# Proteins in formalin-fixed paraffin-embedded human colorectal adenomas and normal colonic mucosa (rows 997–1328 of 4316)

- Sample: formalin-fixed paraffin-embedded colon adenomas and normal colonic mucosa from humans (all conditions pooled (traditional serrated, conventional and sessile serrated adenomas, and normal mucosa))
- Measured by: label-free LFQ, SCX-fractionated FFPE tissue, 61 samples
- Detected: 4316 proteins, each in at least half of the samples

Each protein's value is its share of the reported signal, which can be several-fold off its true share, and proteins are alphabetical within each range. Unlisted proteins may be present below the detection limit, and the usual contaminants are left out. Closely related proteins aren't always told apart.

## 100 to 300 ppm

| Gene | Protein |
| --- | --- |
| AOC1 | Diamine oxidase [copper-containing] |
| APOA4 | Apolipoprotein A-IV |
| ARFIP1 | Arfaptin-1 |
| ARL6IP5 | PRA1 family protein 3 |
| ASAH1 | ceramidase |
| B4DQ92 | Hematopoietic lineage cell-specific protein |
| CGN | Cingulin |
| CMA1 | Chymase |
| COPE | Coatomer subunit epsilon |
| COX6B1 | Cytochrome c oxidase subunit 6B1 |
| CRYAB | Alpha-crystallin B chain |
| DBI | Acyl-CoA-binding protein |
| DDAH2 | Putative hydrolase DDAH2 |
| DDX19B | ATP-dependent RNA helicase DDX19B |
| DDX42 | ATP-dependent RNA helicase DDX42 |
| DNAJC3 | DnaJ homolog subfamily C member 3 |
| DSTN | Destrin |
| EIF3G | Eukaryotic translation initiation factor 3 subunit G |
| EIF3J | Eukaryotic translation initiation factor 3 subunit J |
| EIF5B | Eukaryotic translation initiation factor 5B |
| EML2 | Echinoderm microtubule-associated protein-like 2 |
| FBL | rRNA 2'-O-methyltransferase fibrillarin |
| FKBP3 | Peptidyl-prolyl cis-trans isomerase FKBP3 |
| HDHD5 | Haloacid dehalogenase-like hydrolase domain-containing 5 |
| HEXA | Beta-hexosaminidase |
| HSPA2 | Heat shock-related 70 kDa protein 2 |
| IST1 | IST1 homolog |
| LAMB2 | Laminin subunit beta-2 |
| LRP1 | Prolow-density lipoprotein receptor-related protein 1 |
| NUDT21 | Cleavage and polyadenylation specificity factor subunit 5 |
| OXSR1 | Serine/threonine-protein kinase OSR1 |
| PCMT1 | Protein-L-isoaspartate(D-aspartate) O-methyltransferase |
| PICALM | Phosphatidylinositol-binding clathrin assembly protein |
| PML | Protein PML |
| PMM2 | Phosphomannomutase 2 |
| PPP6R3 | Serine/threonine-protein phosphatase 6 regulatory subunit 3 |
| PRPF19 | Pre-mRNA-processing factor 19 |
| PSMD5 | 26S proteasome non-ATPase regulatory subunit 5 |
| PTPN6 | Tyrosine-protein phosphatase non-receptor type 6 |
| ROCK2 | Rho-associated protein kinase 2 |
| RTRAF | RNA transcription, translation and transport factor protein |
| SEC61B | Protein transport protein Sec61 subunit beta |
| SFXN1 | Sideroflexin-1 |
| SLC25A11 | Mitochondrial 2-oxoglutarate/malate carrier protein |
| SRP14 | Signal recognition particle 14 kDa protein |
| TAF15 | TATA-binding protein-associated factor 2N |
| TOMM70 | Mitochondrial import receptor subunit TOM70 |
| TPT1 | Translationally-controlled tumor protein |
| TRA2B | Transformer-2 protein homolog beta |
| TSN | Translin |
| TXNDC17 | Thioredoxin domain-containing protein 17 |
| UBR4 | E3 ubiquitin-protein ligase UBR4 |
| UFL1 | E3 UFM1-protein ligase 1 |
| VAT1 | Synaptic vesicle membrane protein VAT-1 homolog |
| VPS26A | Vacuolar protein sorting-associated protein 26A |

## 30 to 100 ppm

| Symbol | Name |
| --- | --- |
| ABCD3 | ATP-binding cassette sub-family D member 3 |
| ABCE1 | ATP-binding cassette sub-family E member 1 |
| ABCF1 | ATP-binding cassette sub-family F member 1 |
| ABR | Active breakpoint cluster region-related protein |
| ACAA1 | 3-ketoacyl-CoA thiolase, peroxisomal |
| ACAD9 | Complex I assembly factor ACAD9, mitochondrial |
| ACAT2 | Acetyl-CoA acetyltransferase, cytosolic |
| ACBD3 | Golgi resident protein GCP60 |
| ACIN1 | Apoptotic chromatin condensation inducer 1 |
| ACOT1/ACOT2 | Acyl-coenzyme A thioesterase 1 |
| ACOT9 | Acyl-coenzyme A thioesterase 9, mitochondrial |
| ACOX1 | Acyl-coenzyme A oxidase |
| ACP1 | Low molecular weight phosphotyrosine protein phosphatase |
| ACSS2 | Acetyl-coenzyme A synthetase, cytoplasmic |
| AIMP1 | Aminoacyl tRNA synthase complex-interacting multifunctional protein 1 |
| ALDH1L1 | Cytosolic 10-formyltetrahydrofolate dehydrogenase |
| ALYREF | THO complex subunit 4 |
| ANK1 | Ankyrin-1 |
| AP1M2 | AP-1 complex subunit mu-2 |
| AP2M1 | AP-2 complex subunit mu |
| APCS | Serum amyloid P-component |
| API5 | Apoptosis inhibitor 5 |
| ARF6 | ADP-ribosylation factor 6 |
| ATAD3A | ATPase family AAA domain-containing protein 3A |
| ATL3 | Atlastin-3 |
| ATP8B1 | Phospholipid-transporting ATPase IC |
| B7Z8Y3 | Double-stranded RNA-specific adenosine deaminase |
| B7Z9B7 | cDNA FLJ54732, moderately similar to Sorbin and SH3 domain-containing protein 1 |
| BASP1 | Brain acid soluble protein 1 |
| BPNT1 | 3'(2'),5'-bisphosphate nucleotidase 1 |
| BSG | Basigin |
| BTF3 | Transcription factor BTF3 |
| BUB3 | Mitotic checkpoint protein BUB3 |
| BZW1 | eIF5-mimic protein 2 |
| BZW2 | eIF5-mimic protein 1 |
| CAB39 | Calcium-binding protein 39 |
| CAPRIN1 | Caprin-1 |
| CARS1 | Cysteine--tRNA ligase, cytoplasmic |
| CASP1 | Caspase-1 |
| CDV3 | Protein CDV3 homolog |
| CFB | Complement factor B |
| CHD4 | Chromodomain-helicase-DNA-binding protein 4 |
| CHMP4B | Charged multivesicular body protein 4b |
| CLCA4 | Calcium-activated chloride channel regulator 4 |
| CLU | Clusterin |
| CNN3 | Calponin-3 |
| COL18A1 | Collagen alpha-1(XVIII) chain |
| COL4A2 | Collagen alpha-2(IV) chain |
| COPS4 | COP9 signalosome complex subunit 4 |
| CORO7 | Coronin-7 |
| CPNE1 | Copine-1 |
| CRYL1 | Lambda-crystallin homolog |
| CSDE1 | Cold shock domain-containing protein E1 |
| D7PBN3 | Epithelial splicing regulatory protein 1 |
| DAD1 | Dolichyl-diphosphooligosaccharide--protein glycosyltransferase subunit DAD1 |
| DCTPP1 | dCTP pyrophosphatase 1 |
| DCXR | L-xylulose reductase |
| DDT/DDTL | D-dopachrome decarboxylase |
| DDX21 | Nucleolar RNA helicase 2 |
| DDX46 | Probable ATP-dependent RNA helicase DDX46 |
| DDX6 | Probable ATP-dependent RNA helicase DDX6 |
| DEFA3/DEFA1 | Neutrophil defensin 3 |
| DEK | Protein DEK |
| DHRS7 | Dehydrogenase/reductase SDR family member 7 |
| DIABLO | Diablo IAP-binding mitochondrial protein |
| DKC1 | H/ACA ribonucleoprotein complex subunit DKC1 |
| DNAJB1 | DnaJ homolog subfamily B member 1 |
| DNAJB11 | DnaJ homolog subfamily B member 11 |
| DNM1L | Dynamin-1-like protein |
| DPT | Dermatopontin |
| DYNC1LI2 | Cytoplasmic dynein 1 light intermediate chain 2 |
| ECHDC1 | Ethylmalonyl-CoA decarboxylase |
| EDF1 | Endothelial differentiation-related factor 1 |
| EEA1 | Early endosome antigen 1 |
| EIF1AX | Eukaryotic translation initiation factor 1A, X-chromosomal |
| EIF3D | Eukaryotic translation initiation factor 3 subunit D |
| EIF4G2 | Eukaryotic translation initiation factor 4 gamma 2 |
| EIF4H | Eukaryotic translation initiation factor 4H |
| EIF6 | Eukaryotic translation initiation factor 6 |
| ENTPD5 | Nucleoside diphosphate phosphatase ENTPD5 |
| EPB41 | Protein 4.1 |
| EPHX2 | Bifunctional epoxide hydrolase 2 |
| EPS8L2 | Epidermal growth factor receptor kinase substrate 8-like protein 2 |
| EPS8L3 | Epidermal growth factor receptor kinase substrate 8-like protein 3 |
| ERGIC1 | Endoplasmic reticulum-Golgi intermediate compartment protein 1 |
| ESYT2 | Extended synaptotagmin-2 |
| ETF1 | Eukaryotic peptide chain release factor subunit 1 |
| EWSR1 | RNA-binding protein EWS |
| F8W031 | DUF3456 domain-containing protein |
| FKBP1A | Peptidyl-prolyl cis-trans isomerase FKBP1A |
| FKBP2 | Peptidyl-prolyl cis-trans isomerase FKBP2 |
| FLOT1 | Flotillin-1 |
| FLOT2 | Flotillin-2 |
| FSCN1 | Fascin |
| FUS | RNA-binding protein FUS |
| G3BP1 | Ras GTPase-activating protein-binding protein 1 |
| GALNT7 | N-acetylgalactosaminyltransferase 7 |
| GC | Vitamin D-binding protein |
| GLO1 | Lactoylglutathione lyase |
| GMFB | Glia maturation factor beta |
| GMPPA | Mannose-1-phosphate guanylyltransferase regulatory subunit alpha |
| GNE | Bifunctional UDP-N-acetylglucosamine 2-epimerase/N-acetylmannosamine kinase |
| GOLIM4 | Golgi integral membrane protein 4 |
| GPD1L | Glycerol-3-phosphate dehydrogenase 1-like protein |
| GPX1 | Glutathione peroxidase 1 |
| GRHPR | Glyoxylate reductase/hydroxypyruvate reductase |
| GSPT1 | Eukaryotic peptide chain release factor GTP-binding subunit ERF3A |
| GUSB | Beta-glucuronidase |
| HIBADH | 3-hydroxyisobutyrate dehydrogenase, mitochondrial |
| HLA-DRA | HLA class II histocompatibility antigen, DR alpha chain |
| HLA-DRB1 | HLA class II histocompatibility antigen, DRB1 beta chain |
| HMGCL | Hydroxymethylglutaryl-CoA lyase, mitochondrial |
| HMGN1 | Non-histone chromosomal protein HMG-14 |
| HNRNPDL | Heterogeneous nuclear ribonucleoprotein D-like |
| HNRNPUL1 | Heterogeneous nuclear ribonucleoprotein U-like protein 1 |
| HPRT1 | Hypoxanthine-guanine phosphoribosyltransferase |
| HSD11B2 | 11-beta-hydroxysteroid dehydrogenase type 2 |
| IFI16 |  |
| ILK | Scaffold protein ILK |
| IPO5 | Importin-5 |
| ITIH2 | Inter-alpha-trypsin inhibitor heavy chain H2 |
| ITPR3 | Inositol 1,4,5-trisphosphate-gated calcium channel ITPR3 |
| KIF13B | Kinesin-like protein KIF13B |
| KLC4 | Kinesin light chain 4 |
| KRAS | GTPase KRas |
| LAMA5 | Laminin subunit alpha-5 |
| LAMP1 | Lysosome-associated membrane glycoprotein 1 |
| LGALS9 | Galectin-9 |
| LLGL2 | LLGL scribble cell polarity complex component 2 |
| MACROH2A2 | Core histone macro-H2A.2 |
| MANF | Mesencephalic astrocyte-derived neurotrophic factor |
| MAOB | Amine oxidase [flavin-containing] B |
| MAP7 | Ensconsin |
| MARS1 | Methionine--tRNA ligase, cytoplasmic |
| MAT2B | Methionine adenosyltransferase 2 subunit beta |
| MAVS | Mitochondrial antiviral-signaling protein |
| MCCC1 | Methylcrotonoyl-CoA carboxylase subunit alpha, mitochondrial |
| MCCC2 | Methylcrotonoyl-CoA carboxylase beta chain, mitochondrial |
| MCU | Calcium uniporter protein, mitochondrial |
| ME1 | NADP-dependent malic enzyme |
| MECP2 | Methyl-CpG-binding protein 2 |
| MGST2 | Microsomal glutathione S-transferase 2 |
| MRPS22 | Small ribosomal subunit protein mS22 |
| MTA2 | Metastasis-associated protein MTA2 |
| MTCH2 | Mitochondrial carrier homolog 2 |
| MTPN | Myotrophin |
| MYO18A | Unconventional myosin-XVIIIa |
| MYO1E | Unconventional myosin-Ie |
| MYO5B | Unconventional myosin-Vb |
| MYO7B | Unconventional myosin-VIIb |
| NASP | Nuclear autoantigenic sperm protein |
| NDUFA13 | NADH dehydrogenase [ubiquinone] 1 alpha subcomplex subunit 13 |
| NDUFA5 | NADH dehydrogenase [ubiquinone] 1 alpha subcomplex subunit 5 |
| NDUFS4 | NADH dehydrogenase [ubiquinone] iron-sulfur protein 4, mitochondrial |
| NES | Nestin |
| NID1 | Nidogen-1 |
| NME1 | Nucleoside diphosphate kinase A |
| NOLC1 | Nucleolar and coiled-body phosphoprotein 1 |
| NOMO3/NOMO2 | BOS complex subunit NOMO3 |
| NOP58 | Nucleolar protein 58 |
| NUCB2 | Nucleobindin-2 |
| OSBP | Oxysterol-binding protein 1 |
| OSTF1 | Osteoclast-stimulating factor 1 |
| OXCT1 | Succinyl-CoA:3-ketoacid coenzyme A transferase 1, mitochondrial |
| PAFAH1B1 | Platelet-activating factor acetylhydrolase IB subunit beta |
| PARVA | Alpha-parvin |
| PCBD1 | Pterin-4-alpha-carbinolamine dehydratase |
| PCNA | Proliferating cell nuclear antigen |
| PCYOX1 | Prenylcysteine oxidase 1 |
| PDAP1 | 28 kDa heat- and acid-stable phosphoprotein |
| PDCD6 | Programmed cell death protein 6 |
| PDLIM7 | PDZ and LIM domain protein 7 |
| PDXK | Pyridoxal kinase |
| PFKFB2 | 6-phosphofructo-2-kinase/fructose-2,6-bisphosphatase 2 |
| PITRM1 | Presequence protease, mitochondrial |
| PLCB3 | 1-phosphatidylinositol 4,5-bisphosphate phosphodiesterase beta-3 |
| PNN | Pinin |
| POF1B | Protein POF1B |
| POR | NADPH--cytochrome P450 reductase |
| PPP1R12A | Protein phosphatase 1 regulatory subunit 12A |
| PPP1R7 | Protein phosphatase 1 regulatory subunit 7 |
| PPP3CA | Protein phosphatase 3 catalytic subunit alpha |
| PRKACB | cAMP-dependent protein kinase catalytic subunit beta |
| PRMT1 | Protein arginine N-methyltransferase 1 |
| PRMT5 | Protein arginine N-methyltransferase 5 |
| PSMB4 | Proteasome subunit beta type-4 |
| PSMB6 | Proteasome subunit beta type-6 |
| PSMB9 | Proteasome subunit beta type-9 |
| PSMD12 | 26S proteasome non-ATPase regulatory subunit 12 |
| PSMD8 | 26S proteasome non-ATPase regulatory subunit 8 |
| PTGES2 | Prostaglandin E synthase 2 |
| PYM1 | Partner of Y14 and mago |
| QSOX1 | Sulfhydryl oxidase 1 |
| RAB25 | Ras-related protein Rab-25 |
| RAB8A | Ras-related protein Rab-8A |
| RALB | Ras-related protein Ral-B |
| RANBP1 | Ran-specific GTPase-activating protein |
| RBM39 | RNA-binding protein 39 |
| RCC1 | Regulator of chromosome condensation |
| RHOG | Rho-related GTP-binding protein RhoG |
| RPA1 | Replication protein A 70 kDa DNA-binding subunit |
| RPL21 | Large ribosomal subunit protein eL21 |
| RPLP1 | Large ribosomal subunit protein P1 |
| RPS10/RPS10P5 | Small ribosomal subunit protein eS10 |
| RPS6KA3 | Ribosomal protein S6 kinase alpha-3 |
| RRAS | Ras-related protein R-Ras |
| RSU1 | Ras suppressor protein 1 |
| S100A16 | Protein S100-A16 |
| SAE1 | SUMO-activating enzyme subunit 1 |
| SAFB | Scaffold attachment factor B1 |
| SAR1A | Small COPII coat GTPase SAR1A |
| SBDS | Ribosome maturation protein SBDS |
| SCFD1 | Sec1 family domain-containing protein 1 |
| SCRIB | Protein scribble homolog |
| SEC16A | Protein transport protein Sec16A |
| SEC23A | Protein transport protein Sec23A |
| SEC23B | Protein transport protein Sec23B |
| SFXN3 | Sideroflexin-3 |
| SH3GLB2 | Endophilin-B2 |
| SH3KBP1 | SH3 domain-containing kinase-binding protein 1 |
| SIAE | Sialate O-acetylesterase |
| SLC25A1 | Tricarboxylate transport protein, mitochondrial |
| SLIRP | SRA stem-loop-interacting RNA-binding protein, mitochondrial |
| SMARCA5 | SWI/SNF-related matrix-associated actin-dependent regulator of chromatin subfamily A member 5 |
| SMTN | Smoothelin |
| SNAP23 | Synaptosomal-associated protein 23 |
| SNRPA1 | U2 small nuclear ribonucleoprotein A' |
| SNRPB2 | U2 small nuclear ribonucleoprotein B'' |
| SNRPD1 | Small nuclear ribonucleoprotein Sm D1 |
| SPCS3 | Signal peptidase complex subunit 3 |
| SPR | Sepiapterin reductase |
| SRC | Proto-oncogene tyrosine-protein kinase Src |
| SRP68 | Signal recognition particle subunit SRP68 |
| SRRT | Serrate RNA effector molecule homolog |
| ST6GALNAC1 | Alpha-N-acetylgalactosaminide alpha-2,6-sialyltransferase 1 |
| STAT1 | Signal transducer and activator of transcription 1-alpha/beta |
| STMN1 | Stathmin |
| STT3B | Dolichyl-diphosphooligosaccharide--protein glycosyltransferase subunit STT3B |
| SUMO3 | Small ubiquitin-related modifier 3 |
| SUPT16H | FACT complex subunit SPT16 |
| SYNE2 | Nesprin-2 |
| SYNM | Synemin |
| TARDBP | TAR DNA-binding protein 43 |
| TCERG1 | Transcription elongation regulator 1 |
| TCOF1 | Treacle protein |
| TFG | Protein TFG |
| THRAP3 | Thyroid hormone receptor-associated protein 3 |
| TIMM44 | Mitochondrial import inner membrane translocase subunit TIM44 |
| TJP1 | Tight junction protein 1 |
| TKFC | Triokinase/FMN cyclase |
| TMEM109 | Voltage-gated monoatomic cation channel TMEM109 |
| TMEM43 | Transmembrane protein 43 |
| TNPO1 | Transportin-1 |
| TNS1 | TNS1 protein |
| TNXB | Tenascin-X |
| TOP1 | DNA topoisomerase 1 |
| TPP1 | Tripeptidyl-peptidase 1 |
| TPP2 | Tripeptidyl-peptidase 2 |
| TRPM4 | Transient receptor potential cation channel subfamily M member 4 |
| TSG101 | Tumor susceptibility gene 101 protein |
| TTC38 | Tetratricopeptide repeat protein 38 |
| TTLL12 | Tubulin--tyrosine ligase-like protein 12 |
| TTR | Transthyretin |
| TXNRD1 | Thioredoxin reductase 1, cytoplasmic |
| U2AF2 | Splicing factor U2AF 65 kDa subunit |
| UBA2 | SUMO-activating enzyme subunit 2 |
| UFM1 | Ubiquitin-fold modifier 1 |
| USP7 | Ubiquitin carboxyl-terminal hydrolase 7 |
| USP9X | Ubiquitin carboxyl-terminal hydrolase 9X |
| VDAC3 | Non-selective voltage-gated ion channel VDAC3 |
| VPS13C | Intermembrane lipid transfer protein VPS13C |
| VPS29 | Vacuolar protein sorting-associated protein 29 |
| VPS4B | Vacuolar protein sorting-associated protein 4B |
| VTN | Vitronectin |
| VWA5A | von Willebrand factor A domain-containing protein 5A |
| XPNPEP1 | Xaa-Pro aminopeptidase 1 |
| YTHDF3 | YTH domain-containing family protein 3 |